**LOC_Os01g53910.1 Dehydrogenase in Oryza sativa**

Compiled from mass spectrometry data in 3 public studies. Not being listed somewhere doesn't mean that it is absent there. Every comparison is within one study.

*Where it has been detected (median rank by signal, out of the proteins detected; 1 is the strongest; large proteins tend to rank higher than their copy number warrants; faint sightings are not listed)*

  leaf  no. 900 of 6600 (2 studies, 800 to 1000)
  leaf (Oryza sativa with Magnaporthe oryzae)  no. 1100 of 2300 (1 study)
  anther  no. 1400 of 2000 (1 study)